Aedes aegypti 5579472 (CCT-beta) [A0A1S4FHA0]

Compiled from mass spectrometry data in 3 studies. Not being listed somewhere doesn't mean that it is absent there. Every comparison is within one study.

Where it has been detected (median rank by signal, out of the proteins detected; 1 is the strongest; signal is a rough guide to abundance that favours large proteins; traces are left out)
- testis (Aedes aegypti with Wolbachia pipientis); no. 110 of 2400 (1 study)
- embryo (Aedes aegypti with Wolbachia pipientis); no. 130 of 1000 (1 study)
- Aag-2 cells; no. 160 of 1400 (1 study)
- Aag-2 cells (Aedes aegypti with Chikungunya virus); no. 160 of 1300 (1 study)
- larva; no. 380 of 860 (1 study)